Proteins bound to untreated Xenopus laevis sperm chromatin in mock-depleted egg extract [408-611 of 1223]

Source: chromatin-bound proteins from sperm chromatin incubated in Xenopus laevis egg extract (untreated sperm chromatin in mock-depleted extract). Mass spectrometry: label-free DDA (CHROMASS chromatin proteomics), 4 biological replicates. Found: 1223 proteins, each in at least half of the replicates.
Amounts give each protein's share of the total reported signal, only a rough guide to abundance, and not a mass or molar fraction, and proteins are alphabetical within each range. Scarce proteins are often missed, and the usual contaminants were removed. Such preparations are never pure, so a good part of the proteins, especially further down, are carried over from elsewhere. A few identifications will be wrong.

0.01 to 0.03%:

| gene | accession | description |
| --- | --- | --- |
| 53BP1 | Q4U2I1 | 53BP1 protein |
| atad2.L | A0A8J1L0P4 | ATPase family AAA domain-containing protein 2 isoform X2 |
| bicra.L | A0A1L8F905 | BRD4-interacting chromatin-remodeling complex-associated protein isoform X3 |
| c17orf49.L | A0A8J0UMP0 | Uncharacterized protein LOC496304 isoform X2 |
| cdc6B | Q6XNN5 | Cell division control protein |
| cdc7 | Q9PWM7 | Protein kinase Cdc7 |
| cdk9-b | Q7ZX42 | Cyclin-dependent kinase 9-B |
| cenpk | Q5XGL1 | Centromere protein K |
| cirbp-b | Q9DED4 | Cold-inducible RNA-binding protein B |
| ckb | A0A1L8FA08 | Creatine kinase |
| coro1c.S | Q9PWG8 | Coronin |
| cpsf2 | Q9W799 | Cleavage and polyadenylation specificity factor subunit 2 |
| cstf-64-prov | Q68F10 | Cstf-64-prov protein |
| ctbp1 | Q9YHU0 | C-terminal-binding protein 1 |
| cul4a.L | A0A1L8HH08 | cullin-4A |
| dbf4b | Q283Q6 | Protein DBF4 homolog B |
| ddx5 | Q9I8S3 | Probable ATP-dependent RNA helicase DDX5 |
| dnaja4.1 | A0A1L8HZM9 | dnaJ heat shock protein family (Hsp40) member A4 L homeolog isoform X1 |
| dnmt1 | Q6GQH0 | DNA (cytosine-5)-methyltransferase |
| dpy30 | Q6GQK3 | MGC79089 protein |
| eef1g-a | P26642 | Elongation factor 1-gamma-A |
| eny2 | Q3KPT5 | Transcription and mRNA export factor ENY2 |
| exo1 | Q9W6K2 | Exonuclease 1 |
| FAN1 | A0A068ENH4 | Fanconi-associated nuclease |
| fancl.L | A0A8J1KLR6 | FA complementation group L L homeolog isoform X1 |
| fancm.L | A0A8J1LE47 | FA complementation group M L homeolog isoform X1 |
| fbl | P22232 | rRNA 2'-O-methyltransferase fibrillarin |
| fscn | Q91837 | Fascin |
| gpatch4 | Q4V842 | G patch domain-containing protein 4 |
| gpi.L | A0A1L8GL32 | Glucose-6-phosphate isomerase |
| gtf2f1 | Q04870 | General transcription factor IIF subunit 1 |
| gtf3c4.L | A0A1L8F6B2 | general transcription factor 3C polypeptide 4 |
| h2a.zl1 | P70094 | Histone H2A.Z-like |
| hba-l5 | Q6GPP8 | MGC82702 protein |
| heatr1.S | A0A8J0VBX0 | HEAT repeat-containing protein 1 |
| hsf2.2.L | A0A8J0VC22 | heat shock factor protein 2 |
| incenp-b | Q32N93 | Inner centromere protein B |
| kif2c.L | A0A1L8GM91 | Kinesin-like protein |
| kif4 | Q91784 | Chromosome-associated kinesin KIF4 |
| kpna1.S | A0A1L8H5K7 | Importin subunit alpha |
| lap3 | Q6NU90 | Cytosol aminopeptidase |
| lmnb2 | Q6GPC2 | Lmnb2-A-prov protein |
| LOC100036792 | A0A8J0TFE3 | MICOS complex subunit MIC60 |
| LOC100036819 | A0A8J0U443 | SAGA-associated factor 29 isoform X4 |
| LOC100101274 | Q5U4L0 | LOC100101274 protein |
| LOC100126636 | A0A8J0V5S0 | LOC100126636 protein |
| LOC100158305 | A0A8J0VL82 | Kinesin-like protein |
| LOC108695985 | A0A1L8FHZ8 | trypsin |
| LOC108697287 | A0A8J1LDP9 | [Histone H3]-lysine(4) N-methyltransferase |
| LOC108698272 | A0A8J0TIV1 | thymosin beta-4 |
| LOC108699277 | A0A1L8FB44 | metastasis-associated protein MTA1 isoform X5 |
| LOC108701277 | A0A1L8EVP2 | Uncharacterized protein LOC108701277 isoform X2 |
| LOC108703054 | A0A1L8EPP7 | Phosphoinositide phospholipase C |
| LOC108708772 | A0A8J1MAF0 | ligand-dependent nuclear receptor-interacting factor 1 |
| LOC108714465 | A0A8J0V377 | ubinuclein-2 isoform X3 |
| LOC108716644 | A0A1L8G7L8 | centromere protein H |
| LOC108717002 | A0A8J0VC93 | actin-like protein 6A |
| LOC397911 | Q5XH74 | LOC397911 protein |
| LOC443718 | A0A1L8FVY7 | DNA-directed RNA polymerase I subunit RPA43 |
| LOC446289 | Q8AVP6 | Gnb2l1-prov protein |
| LOC446940 | Q2TAH4 | LOC446940 protein |
| lsm10.L | A0A1L8HFL7 | U7 snRNA-associated Sm-like protein LSm10 |
| mdn1 | Q6GPS0 | MGC82653 protein |
| med20 | Q6NTV8 | Mediator of RNA polymerase II transcription subunit 20 |
| med21 | A0A8J0PX99 | Mediator of RNA polymerase II transcription subunit 21 |
| med22 | Q6GQ95 | Mediator of RNA polymerase II transcription subunit 22 |
| med29 | Q66KX4 | Mediator of RNA polymerase II transcription subunit 29 |
| med4 | Q5XG48 | Mediator of RNA polymerase II transcription subunit 4 |
| med6.L | A0A1L8FAJ9 | Mediator of RNA polymerase II transcription subunit 6 |
| med8-b/med8-a | Q6DD30 | Mediator of RNA polymerase II transcription subunit 8-B |
| men1 | B1H1W4 | Menin |
| MGC114996 | Q4KLU6 | MGC114996 protein |
| MGC130867 | Q32NS1 | MGC130867 protein |
| morf4l1 | Q66J61 | MGC81811 protein |
| mrgbp.L | A0A1L8ET07 | MRG/MORF4L-binding protein |
| nipbl | A0A8J1LQN1 | Nipped-B protein |
| NO29 | O42584 | Nucleoplasmin-like protein NO29 |
| nsmce2 | Q7ZXH2 | E3 SUMO-protein ligase NSE2 |
| nup133.S | A0A1L8GS04 | nuclear pore complex protein Nup133-like |
| nup153.S | A0A1L8FSD4 | nuclear pore complex protein Nup153-like |
| nup62 | A0A8J1LEF4 | nucleoporin 62kDa L homeolog isoform X4 |
| nup98l.S | A0A8J1MFV7 | Nuclear pore complex protein Nup98-Nup96 |
| parp2 | A0A1L8HPV8 | poly(ADP-ribose) polymerase 2 S homeolog isoform X1 |
| pclaf.L | A0A1L8H048 | PCNA-associated factor |
| phr | Q3C2L7 | Deoxyribodipyrimidine photo-lyase |
| pola2.L | A0A8J0UTF5 | DNA polymerase alpha subunit B |
| polr1c | Q6IP84 | DNA-directed RNA polymerases I and III subunit RPAC1 |
| pou2f1.L | A0A1L8HC31 | POU domain protein |
| ppih | Q4QQZ3 | Peptidyl-prolyl cis-trans isomerase |
| ppp1ca | Q7ZTR3 | Serine/threonine-protein phosphatase |
| ppp2r1b | Q7ZYM9 | Ppp2r1b protein |
| prpf19 | A0A1L8FFG3 | Pre-mRNA-processing factor 19 |
| prpf4 | A0A8J0TGX0 | pre-mRNA processing factor 4 L homeolog isoform X2 |
| psma1 | Q58E21 | Proteasome subunit alpha type |
| psma3 | Q8AVD2 | Proteasome subunit alpha type |
| rbbp5 | A0A8J0UL52 | retinoblastoma binding protein 5 S homeolog isoform X2 |
| rbmx.L | A0A1L8F813 | RNA-binding motif protein, X chromosome-like |
| recql5.L | A0A1L8EUG1 | DNA helicase |
| rnaseh2a | Q4FZN2 | Ribonuclease |
| rnaseh2b | Q5HZP1 | Ribonuclease H2 subunit B |
| rnaseh2c.L | A0A1L8GJX5 | ribonuclease H2 subunit C |
| rpl10a | Q7ZYS8 | Large ribosomal subunit protein uL1 |
| rplp0 | A0A1L8I062 | 60S acidic ribosomal protein P0 |
| rrp9.L | A0A8J0V3S1 | U3 small nucleolar RNA-interacting protein 2 |
| ruvbl1.L | A0A1L8GPP7 | RuvB-like helicase |
| setdb1 | Q6INA9 | Histone-lysine N-methyltransferase SETDB1 |
| sf3b5 | Q3KPY6 | Splicing factor 3B subunit 5 |
| siva1.S | A0A8J1LK55 | Uncharacterized protein LOC100049128 isoform X4 |
| slf1.L | A0A1L8I1R9 | SMC5-SMC6 complex localization factor protein 1 isoform X1 |
| Smarcd1 | A1A5J8 | Smarcd1 protein |
| smc1a | Q7ZTJ9 | Structural maintenance of chromosomes protein |
| smtn.L | A0A8J0U6N7 | smoothelin isoform X1 |
| smu1 | Q6NRT3 | WD40 repeat-containing protein SMU1 |
| snrpf | P62321 | Small nuclear ribonucleoprotein F |
| sod1-a | P13926 | Superoxide dismutase [Cu-Zn] A |
| sod1-b | P15107 | Superoxide dismutase [Cu-Zn] B |
| srrt-b/srrt-a | Q6INH5 | Serrate RNA effector molecule homolog B |
| supt7l | A0A1L8G105 | STAGA complex 65 subunit gamma |
| tada3-b | Q66IZ5 | Transcriptional adapter 3-B |
| tcf20.L | A0A8J1MYN1 | transcription factor 20 isoform X2 |
| thrap3 | A0A8J0UH34 | thyroid hormone receptor-associated protein 3 isoform X5 |
| tktl2 | Q9I8J7 | MGC69114 protein |
| tlk1.L | A0A1L8EW60 | serine/threonine-protein kinase tousled-like 1 |
| tpx2-a | Q6NUF4 | Targeting protein for Xklp2-A |
| tra2b | Q2VPF1 | LOC398448 protein |
| trim28 | A0A8J0T9N7 | tripartite motif containing 28 L homeolog isoform X2 |
| uba1a | Q801S7 | E1 ubiquitin-activating enzyme |
| uba2-a/uba2-b | Q642Q1 | SUMO-activating enzyme subunit 2-A |
| ube2d2 | P62840 | Ubiquitin-conjugating enzyme E2 D2 |
| usp1.L | A0A1L8GLJ6 | Ubiquitin carboxyl-terminal hydrolase |
| usp7.S | A0A8J0TX25 | Ubiquitin carboxyl-terminal hydrolase 7 |
| vps72 | Q6GNJ8 | Vacuolar protein sorting-associated protein 72 homolog |
| wdr82-a/wdr82-b | Q640J6 | WD repeat-containing protein 82-A |
| xnf7 | Q92021 | Nuclear factor 7, brain |
| xrcc6 | Q6AZR6 | LOC398357 protein |
| ywhaz | Q91896 | 14-3-3 protein zeta |
| zmym4 | A0A1L8HFB3 | zinc finger MYM-type containing 4 L homeolog |
| znf143 | Q91853 | Zinc finger protein 143 |

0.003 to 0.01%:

| gene name | accession | description |
| --- | --- | --- |
| apex1 | Q6IP62 | DNA-(apurinic or apyrimidinic site) endonuclease |
| atic | Q3KQ54 | Bifunctional purine biosynthesis protein ATIC |
| baz1a.S | A0A1L8EZM3 | bromodomain adjacent to zinc finger domain protein 1A |
| baz1b | A8DZJ1 | Tyrosine-protein kinase BAZ1B |
| bcl7a.S | A0A1L8HQN7 | B-cell CLL/lymphoma 7 protein family member A |
| bub3 | Q9YGY3 | Mitotic checkpoint protein BUB3 |
| c7orf26.L | Q7T0M0 | MGC69165 protein |
| cfl1-a | P45695 | Cofilin-1-A |
| cul3b/cul3a | Q6GPF3 | Cullin-3-B |
| ddx46.L | A0A8J0UNW0 | RNA helicase |
| dst.L | A0A8J1KQU3 | plectin isoform X13 |
| eef1b | P30151 | Elongation factor 1-beta |
| eif2s3 | Q7ZY57 | Protein-synthesizing GTPase |
| eif6 | Q6GR45 | Eukaryotic translation initiation factor 6 |
| ell2 | A0A1L8HR64 | RNA polymerase II elongation factor ELL2 |
| eprs1.L | A0A8J0V8C8 | Bifunctional glutamate/proline--tRNA ligase |
| fam76b | Q6DEE7 | Protein FAM76B |
| fbxo11 | A0A1L8G1D2 | F-box only protein 11 isoform X1 |
| ftcd | Q7SYV7 | Formimidoyltransferase-cyclodeaminase |
| gtf2f2 | Q03123 | General transcription factor IIF subunit 2 |
| gtf2h5.L | A0A1L8G7X3 | General transcription and DNA repair factor IIH subunit TFB5 |
| hirip3.L | A0A8J0U3W9 | HIRA-interacting protein 3 |
| hspa1l | Q8AVE2 | Hsc70 protein |
| jup | P30998 | Junction plakoglobin |
| kif22-b | Q7ZYL5 | Kinesin-like protein KIF22-B |
| lig3 | Q8UVU2 | DNA ligase |
| LOC100192369 | B4XAK7 | Sperm-specific Nuclear Basic protein 1 |
| LOC108704501 | A0A8J0U5G7 | host cell factor 1-like isoform X2 |
| LOC108713401 | A0A1L8HXF7 | microtubule-associated protein 1S |
| LOC108719847 | A0A8J1L1A7 | supervillin isoform X9 |
| LOC398447 | A0A1L8G0Y1 | WD repeat-containing protein 43 |
| lsm11 | Q7T076 | U7 snRNA-associated Sm-like protein LSm11 |
| mcm7-b/mcm7-a | Q7ZXB1 | DNA replication licensing factor mcm7-B |
| meaf6 | Q52KD8 | Chromatin modification-related protein MEAF6 |
| med10 | Q6IP67 | Mediator of RNA polymerase II transcription subunit 10 |
| med11 | Q68EW7 | Mediator of RNA polymerase II transcription subunit 11 |
| med18 | Q6DD39 | Mediator of RNA polymerase II transcription subunit 18 |
| med7-b/med7-a | Q6GPR9 | Mediator of RNA polymerase II transcription subunit 7-B |
| MGC114939 | Q4QR17 | MGC114939 protein |
| MGC52856 | Q8AVZ5 | Small nuclear ribonucleoprotein Sm D3 |
| MGC69166 | Q6PCF3 | Deoxynucleotidyltransferase terminal-interacting protein 1 |
| mlh1 | A0AUU1 | DNA mismatch repair protein MutL-homolog 1 |
| msl3 | Q5XK98 | LOC494864 protein |
| nabp2-a/nabp2-b | Q6DE02 | SOSS complex subunit B1-A |
| pinx1 | A0A8J1KLF2 | PIN2 (TERF1) interacting telomerase inhibitor 1 L homeolog isoform X1 |
| pola1 | Q9DE46 | DNA polymerase alpha catalytic subunit |
| polr2h | Q6GQD4 | DNA-directed RNA polymerases I, II, and III subunit RPABC3 |
| prim1 | Q800A4 | DNA primase |
| prim2.S | A0A1L8G3G3 | DNA primase large subunit |
| psma2 | P24495 | Proteasome subunit alpha type-2 |
| psma5 | A0A8J0U5J3 | Proteasome subunit alpha type |
| psma6 | Q6AZR7 | Proteasome subunit alpha type |
| rpl3 | Q7ZYR1 | Rpl3-prov protein |
| sec13 | Q7ZYJ8 | Protein SEC13 homolog |
| sfpq.L | A0A1L8HFF9 | splicing factor, proline- and glutamine-rich |
| slx4 | A0A068EUV4 | Structure-specific endonuclease subunit SLX4 |
| snrpg | Q0IH31 | Small nuclear ribonucleoprotein G |
| stip1 | Q7ZWU1 | Stress-induced-phosphoprotein 1 |
| stmn1-a | Q09006 | Stathmin-1-A |
| strap | Q642N8 | MGC86380 protein |
| tmsb4 | P18758 | Thymosin beta-4 |
| uchl1.L | A0A1L8HTQ5 | Ubiquitin carboxyl-terminal hydrolase |
| vdac3 | Q6GR11 | Voltage-dependent anion-selective channel protein 3 |
| zmynd8.L | A0A8J1LWF1 | protein kinase C-binding protein 1 isoform X6 |
| znf217 | Q6INT2 | LOC398381 protein |
| znf618.S | A0A8J0TPG7 | zinc finger protein 618 isoform X1 |